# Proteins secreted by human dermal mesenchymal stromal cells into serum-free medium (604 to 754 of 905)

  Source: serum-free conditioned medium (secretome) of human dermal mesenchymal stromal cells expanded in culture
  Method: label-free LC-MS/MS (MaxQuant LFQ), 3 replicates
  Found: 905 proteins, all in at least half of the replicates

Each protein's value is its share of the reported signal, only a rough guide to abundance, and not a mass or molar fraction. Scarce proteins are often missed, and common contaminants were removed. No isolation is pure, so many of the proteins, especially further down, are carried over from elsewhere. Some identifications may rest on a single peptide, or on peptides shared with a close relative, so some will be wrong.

604. EFHD2/EFHD1 EF-hand domain-containing protein D2 [Q96C19]; 55 ppm, usual location: membrane raft
605. ACAT2 Acetyl-CoA acetyltransferase, cytosolic [Q9BWD1]; 54 ppm, usual location: cytoplasm and cytosol
606. XRCC5 X-ray repair cross-complementing protein 5 [P13010]; 54 ppm, detected in 2 of 3, usual location: nucleus and nucleolus
607. NRDC Nardilysin [O43847]; 54 ppm, usual location: mitochondrion and cell projection
608. SAE1 SUMO-activating enzyme subunit 1 [Q9UBE0]; 53 ppm, usual location: nucleus
609. PSMD1 26S proteasome non-ATPase regulatory subunit 1 [Q99460]; 53 ppm
610. ADH1B/ADH1A All-trans-retinol dehydrogenase [NAD(+)] ADH1B [P00325]; 53 ppm, detected in 2 of 3, usual location: cytoplasm
611. PSMD12 26S proteasome non-ATPase regulatory subunit 12 [O00232]; 53 ppm
612. EIF4G1 Eukaryotic translation initiation factor 4 gamma 1 [Q04637]; 53 ppm, usual location: cytoplasm and nucleus
613. MYDGF Myeloid-derived growth factor [Q969H8]; 53 ppm, detected in 2 of 3, usual location: secreted and endoplasmic reticulum
614. YWHAB 14-3-3 protein beta/alpha [P31946]; 53 ppm, usual location: cytoplasm and melanosome
615. CAB39 Calcium-binding protein 39 [Q9Y376]; 52 ppm, usual location: cytoplasm
616. CDH11 Cadherin-11 [P55287]; 52 ppm, usual location: cell membrane
617. AP1G1 AP-1 complex subunit gamma-1 [O43747]; 52 ppm, usual location: Golgi and cytoplasmic vesicle
618. FTL Ferritin light chain [P02792]; 52 ppm, detected in 2 of 3, usual location: cytoplasmic vesicle and autophagosome
619. ANP32B Acidic leucine-rich nuclear phosphoprotein 32 family member B [Q92688]; 52 ppm, usual location: nucleus and cytoplasm
620. SMPDL3A Cyclic GMP-AMP phosphodiesterase SMPDL3A [Q92484]; 52 ppm, usual location: secreted
621. PDGFRL Platelet-derived growth factor receptor-like protein [Q15198]; 52 ppm, usual location: secreted
622. PAFAH1B2 Platelet-activating factor acetylhydrolase IB subunit alpha2 [P68402]; 51 ppm, usual location: cytoplasm
623. DLD Dihydrolipoyl dehydrogenase, mitochondrial [P09622]; 51 ppm, usual location: mitochondrion and nucleus
624. CAPN2 Calpain-2 catalytic subunit [P17655]; 50 ppm, usual location: cytoplasm and cell membrane
625. DNASE2 Deoxyribonuclease-2-alpha [O00115]; 50 ppm, usual location: lysosome
626. SF3B1 Splicing factor 3B subunit 1 [O75533]; 50 ppm, usual location: nucleus
627. ELN Elastin [P15502]; 50 ppm, usual location: secreted and extracellular space
628. ANTXR1 Anthrax toxin receptor 1 [Q9H6X2]; 49 ppm, usual location: cell membrane and cell projection
629. PGM2 Phosphopentomutase [Q96G03]; 49 ppm, usual location: cytoplasm and cytosol
630. NRP2 Neuropilin-2 [O60462]; 48 ppm, usual location: membrane and secreted
631. GSPT1/GSPT2 Eukaryotic peptide chain release factor GTP-binding subunit ERF3A [P15170]; 48 ppm
632. HSPB1 Heat shock protein beta-1 [P04792]; 48 ppm, detected in 2 of 3, usual location: cytoplasm and nucleus
633. IL4I1 L-amino-acid oxidase [Q96RQ9]; 48 ppm, usual location: secreted and lysosome
634. SNX9 Sorting nexin-9 [Q9Y5X1]; 47 ppm, detected in 2 of 3, usual location: cytoplasmic vesicle membrane and cell membrane
635. PEBP1 Phosphatidylethanolamine-binding protein 1 [P30086]; 47 ppm, usual location: cytoplasm
636. XRN2 5'-3' exoribonuclease 2 [Q9H0D6]; 47 ppm, detected in 2 of 3, usual location: nucleus and nucleolus
637. VIT Vitrin [Q6UXI7]; 47 ppm, detected in 2 of 3, usual location: secreted and extracellular space
638. F10 Coagulation factor X [P00742]; 47 ppm, detected in 2 of 3, usual location: secreted
639. FKBP3 Peptidyl-prolyl cis-trans isomerase FKBP3 [Q00688]; 47 ppm, usual location: nucleus
640. EDIL3 EGF-like repeat and discoidin I-like domain-containing protein 3 [O43854]; 47 ppm, usual location: secreted
641. PARK7 Parkinson disease protein 7 [Q99497]; 47 ppm, usual location: cell membrane and cytoplasm
642. GPS1 COP9 signalosome complex subunit 1 [Q13098]; 46 ppm, usual location: cytoplasm and nucleus
643. DPYSL3 Dihydropyrimidinase-related protein 3 [Q14195]; 46 ppm, usual location: cytoplasm and cell projection
644. EEA1 Early endosome antigen 1 [Q15075]; 46 ppm, usual location: cytoplasm and early endosome membrane
645. MFAP2 Microfibrillar-associated protein 2 [P55001]; 46 ppm, detected in 2 of 3, usual location: secreted and extracellular space
646. ACO1 Cytoplasmic aconitate hydratase [P21399]; 46 ppm, usual location: cytoplasm and cytosol
647. GSTO1 Glutathione S-transferase omega-1 [P78417]; 45 ppm, usual location: cytoplasm and cytosol
648. IAH1 Isoamyl acetate-hydrolyzing esterase 1 homolog [Q2TAA2]; 45 ppm, detected in 2 of 3
649. GNPDA1 Glucosamine-6-phosphate deaminase 1 [P46926]; 45 ppm, usual location: cytoplasm
650. METRNL Meteorin-like protein [Q641Q3]; 45 ppm, usual location: secreted
651. NPC2 NPC intracellular cholesterol transporter 2 [P61916]; 45 ppm, usual location: secreted and endoplasmic reticulum
652. HNRNPR Heterogeneous nuclear ribonucleoprotein R [O43390]; 44 ppm, usual location: nucleus and microsome
653. LAMP2 Lysosome-associated membrane glycoprotein 2 [P13473]; 44 ppm, usual location: lysosome and endosome membrane
654. SDCBP Syntenin-1 [O00560]; 44 ppm, detected in 2 of 3, usual location: cell junction and focal adhesion
655. ME1 NADP-dependent malic enzyme [P48163]; 44 ppm, usual location: cytoplasm
656. PPID Peptidyl-prolyl cis-trans isomerase D [Q08752]; 44 ppm, detected in 2 of 3, usual location: cytoplasm and nucleus
657. COPS3 COP9 signalosome complex subunit 3 [Q9UNS2]; 44 ppm, usual location: cytoplasm and nucleus
658. PSMB6 Proteasome subunit beta type-6 [P28072]; 44 ppm, detected in 2 of 3, usual location: cytoplasm and nucleus
659. CCN3 CCN family member 3 [P48745]; 43 ppm, detected in 2 of 3, usual location: secreted and cytoplasm
660. PCBP2 Poly(rC)-binding protein 2 [Q15366]; 43 ppm, usual location: nucleus and cytoplasm
661. ERAP2 Endoplasmic reticulum aminopeptidase 2 [Q6P179]; 43 ppm, detected in 2 of 3, usual location: endoplasmic reticulum
662. PRDX2 Peroxiredoxin-2 [P32119]; 42 ppm, usual location: cytoplasm
663. SEC24C Protein transport protein Sec24C [P53992]; 42 ppm, usual location: cytoplasmic vesicle and copii-coated vesicle membrane
664. PDGFD Platelet-derived growth factor D [Q9GZP0]; 42 ppm, usual location: secreted
665. IDUA Alpha-L-iduronidase [P35475]; 42 ppm, usual location: lysosome
666. MAT2A S-adenosylmethionine synthase isoform type-2 [P31153]; 42 ppm, detected in 2 of 3
667. TCN2 Transcobalamin-2 [P20062]; 42 ppm, usual location: secreted
668. BPNT1 3'(2'),5'-bisphosphate nucleotidase 1 [O95861]; 41 ppm
669. DHX15 ATP-dependent RNA helicase DHX15 [O43143]; 41 ppm, usual location: nucleus and nucleolus
670. ARPC3 Actin-related protein 2/3 complex subunit 3 [O15145]; 41 ppm, usual location: cytoplasm and cytoskeleton
671. NMT1 Glycylpeptide N-tetradecanoyltransferase 1 [P30419]; 41 ppm, detected in 2 of 3, usual location: cytoplasm and cytosol
672. EIF3I Eukaryotic translation initiation factor 3 subunit I [Q13347]; 41 ppm, detected in 2 of 3, usual location: cytoplasm
673. AP1B1 AP-1 complex subunit beta-1 [Q10567]; 40 ppm, usual location: Golgi and cytoplasmic vesicle
674. PTPRK Receptor-type tyrosine-protein phosphatase kappa [Q15262]; 40 ppm, usual location: cell junction and adherens junction
675. RAD23B UV excision repair protein RAD23 homolog B [P54727]; 40 ppm, usual location: nucleus and cytoplasm
676. MGAT1 Alpha-1,3-mannosyl-glycoprotein 2-beta-N-acetylglucosaminyltransferase [P26572]; 40 ppm, usual location: Golgi and cytoplasm
677. PSMD3 26S proteasome non-ATPase regulatory subunit 3 [O43242]; 40 ppm
678. TFG Protein TFG [Q92734]; 39 ppm, usual location: endoplasmic reticulum
679. HNRNPC Heterogeneous nuclear ribonucleoproteins C1/C2 [B4DSU6]; 39 ppm, detected in 2 of 3
680. HNRNPU Heterogeneous nuclear ribonucleoprotein U [Q00839]; 39 ppm, detected in 2 of 3, usual location: nucleus and chromosome
681. OLFML2B Olfactomedin-like protein 2B [Q68BL8]; 38 ppm, usual location: secreted
682. GMPS GMP synthase [glutamine-hydrolyzing] [P49915]; 38 ppm, usual location: cytoplasm and cytosol
683. CTPS1 CTP synthase 1 [P17812]; 37 ppm, usual location: cytoplasm and cytosol
684. HSPH1 Heat shock protein 105 kDa [Q92598]; 37 ppm, usual location: cytoplasm
685. SLIT2 Slit homolog 2 protein [O94813]; 37 ppm, detected in 2 of 3, usual location: secreted
686. PPP1CA/PPP1CC/PPP1CB Serine/threonine-protein phosphatase PP1-alpha catalytic subunit [P62136]; 37 ppm, usual location: cytoplasm and nucleus
687. VEGFC Vascular endothelial growth factor C [P49767]; 37 ppm, detected in 2 of 3, usual location: secreted
688. GNB1/GNB4/GNB2 Guanine nucleotide-binding protein G(I)/G(S)/G(T) subunit beta-1 [P62873]; 37 ppm
689. RNH1 Ribonuclease inhibitor [P13489]; 37 ppm, usual location: cytoplasm and nucleus
690. MMP8 Neutrophil collagenase [P22894]; 36 ppm, detected in 2 of 3, usual location: cytoplasmic granule and secreted
691. SSRP1 FACT complex subunit SSRP1 [Q08945]; 36 ppm, detected in 2 of 3, usual location: nucleus and nucleolus
692. DNAJC8 DnaJ homolog subfamily C member 8 [O75937]; 36 ppm, usual location: nucleus
693. GNAI2 Guanine nucleotide-binding protein G(i) subunit alpha-2 [P04899]; 36 ppm, usual location: cytoplasm and cytoskeleton
694. RBBP7 Histone-binding protein RBBP7 [Q16576]; 36 ppm, detected in 2 of 3, usual location: nucleus
695. CRLF1 Cytokine receptor-like factor 1 [O75462]; 36 ppm, usual location: secreted
696. BUB3 Mitotic checkpoint protein BUB3 [O43684]; 35 ppm, detected in 2 of 3, usual location: nucleus and chromosome
697. ALDH9A1 4-trimethylaminobutyraldehyde dehydrogenase [P49189]; 35 ppm, usual location: cytoplasm and cytosol
698. MMP12 Macrophage metalloelastase [P39900]; 35 ppm, usual location: secreted and extracellular space
699. PGLS 6-phosphogluconolactonase [O95336]; 35 ppm, usual location: cytoplasm
700. FBLN7 Fibulin-7 [Q53RD9]; 35 ppm, usual location: secreted and extracellular space
701. COPS5 COP9 signalosome complex subunit 5 [Q92905]; 34 ppm, usual location: cytoplasm and cytosol
702. NUDT5 ADP-sugar pyrophosphatase [Q9UKK9]; 34 ppm, usual location: nucleus
703. XYLT1 Xylosyltransferase 1 [Q86Y38]; 33 ppm, usual location: Golgi and secreted
704. RPL5 Large ribosomal subunit protein uL18 [P46777]; 33 ppm, usual location: cytoplasm and nucleus
705. CAPN1 Calpain-1 catalytic subunit [P07384]; 31 ppm, detected in 2 of 3, usual location: cytoplasm and cell membrane
706. NAGA Alpha-N-acetylgalactosaminidase [P17050]; 31 ppm, usual location: lysosome
707. ATP6V1B2/ATP6V1B1 V-type proton ATPase subunit B, brain isoform [P21281]; 31 ppm, detected in 2 of 3, usual location: apical cell membrane and melanosome
708. LMNB1 Lamin-B1 [P20700]; 31 ppm, detected in 2 of 3, usual location: nucleus
709. P4HA2 Prolyl 4-hydroxylase subunit alpha-2 [O15460]; 30 ppm, usual location: endoplasmic reticulum
710. SF3B4 Splicing factor 3B subunit 4 [Q15427]; 30 ppm, usual location: nucleus
711. RTRAF RNA transcription, translation and transport factor protein [Q9Y224]; 30 ppm, usual location: nucleus and cytoplasm
712. GSS Glutathione synthetase [P48637]; 29 ppm
713. SDHA Succinate dehydrogenase [ubiquinone] flavoprotein subunit, mitochondrial [P31040]; 29 ppm, usual location: mitochondrion
714. RGMB Repulsive guidance molecule B [Q6NW40]; 29 ppm, usual location: cell membrane and membrane raft
715. PRDX3 Thioredoxin-dependent peroxide reductase, mitochondrial [P30048]; 29 ppm, usual location: mitochondrion and cytoplasm
716. PSMD13 26S proteasome non-ATPase regulatory subunit 13 [Q9UNM6]; 29 ppm
717. HDAC2 Histone deacetylase 2 [Q92769]; 29 ppm, usual location: nucleus and cytoplasm
718. PSMB5 Proteasome subunit beta type-5 [P28074]; 29 ppm, usual location: cytoplasm and nucleus
719. PPP2CA/PPP2CB Serine/threonine-protein phosphatase 2A catalytic subunit alpha isoform [P67775]; 29 ppm, usual location: cytoplasm and nucleus
720. JUP Junction plakoglobin [P14923]; 29 ppm, usual location: cell junction and adherens junction
721. CAD Multifunctional protein CAD [P27708]; 28 ppm, detected in 2 of 3, usual location: cytoplasm and nucleus
722. RTCB RNA-splicing ligase RtcB homolog [Q9Y3I0]; 28 ppm, detected in 2 of 3, usual location: nucleus and cytoplasm
723. COL4A1 Collagen alpha-1(IV) chain [P02462]; 28 ppm, usual location: secreted and extracellular space
724. PNP Purine nucleoside phosphorylase [P00491]; 28 ppm, usual location: cytoplasm
725. SEPTIN9 Septin-9 [Q9UHD8]; 28 ppm, usual location: cytoplasm and cytoskeleton
726. SERPINB1 Leukocyte elastase inhibitor [P30740]; 28 ppm, detected in 2 of 3, usual location: secreted and cytoplasm
727. EPDR1 Mammalian ependymin-related protein 1 [Q9UM22]; 27 ppm, usual location: lysosome and secreted
728. ALCAM CD166 antigen [Q13740]; 27 ppm, usual location: cell membrane and cell projection
729. SNX1 Sorting nexin-1 [Q13596]; 27 ppm, usual location: endosome membrane and Golgi
730. GCLC Glutamate--cysteine ligase catalytic subunit [P48506]; 27 ppm
731. CBX3/CBX1 Chromobox protein homolog 3 [Q13185]; 27 ppm, usual location: nucleus
732. SF3A2 Splicing factor 3A subunit 2 [Q15428]; 27 ppm, usual location: nucleus
733. FAM20A Pseudokinase FAM20A [Q96MK3]; 27 ppm, usual location: secreted and Golgi
734. DARS1 Aspartate--tRNA ligase, cytoplasmic [P14868]; 27 ppm, detected in 2 of 3, usual location: cytoplasm and cytosol
735. TMPO Lamina-associated polypeptide 2, isoform alpha [P42166]; 27 ppm, detected in 2 of 3, usual location: nucleus and chromosome
736. IARS1 Isoleucine--tRNA ligase, cytoplasmic [P41252]; 26 ppm, usual location: cytoplasm and cytosol
737. NANS N-acetylneuraminate-9-phosphate synthase [Q9NR45]; 26 ppm, detected in 2 of 3
738. DNAJA1 DnaJ homolog subfamily A member 1 [P31689]; 26 ppm, usual location: membrane and cytoplasm
739. GMPPB Mannose-1-phosphate guanylyltransferase catalytic subunit beta [Q9Y5P6]; 26 ppm, usual location: cytoplasm
740. SFRP4 Secreted frizzled-related protein 4 [Q6FHJ7]; 26 ppm, detected in 2 of 3, usual location: secreted
741. USP7 Ubiquitin carboxyl-terminal hydrolase 7 [Q93009]; 26 ppm, usual location: nucleus and cytoplasm
742. FARSB Phenylalanine--tRNA ligase beta subunit [Q9NSD9]; 25 ppm, usual location: cytoplasm
743. STAT1 Signal transducer and activator of transcription 1-alpha/beta [P42224]; 25 ppm, usual location: cytoplasm and nucleus
744. POGLUT3 Protein O-glucosyltransferase 3 [Q7Z4H8]; 25 ppm, usual location: endoplasmic reticulum
745. RPS2 Small ribosomal subunit protein uS5 [P15880]; 25 ppm, usual location: cytoplasm and nucleus
746. ACTR1A Alpha-centractin [P61163]; 25 ppm, usual location: cytoplasm and cytoskeleton
747. CRKL Crk-like protein [P46109]; 25 ppm
748. COL5A3 Collagen alpha-3(V) chain [P25940]; 25 ppm, usual location: secreted and extracellular space
749. HNRNPH1/HNRNPH2 Heterogeneous nuclear ribonucleoprotein H [P31943]; 24 ppm, detected in 2 of 3, usual location: nucleus and nucleoplasm
750. SEMA5A Semaphorin-5A [Q13591]; 24 ppm, usual location: membrane
751. SMU1 WD40 repeat-containing protein SMU1 [Q2TAY7]; 24 ppm, detected in 2 of 3, usual location: cytoplasm and nucleus
752. CARM1 Histone-arginine methyltransferase CARM1 [Q86X55]; 24 ppm, usual location: nucleus and cytoplasm
753. PGM3 Phosphoacetylglucosamine mutase [O95394]; 24 ppm
754. QPRT Nicotinate-nucleotide pyrophosphorylase [carboxylating] [Q15274]; 24 ppm, detected in 2 of 3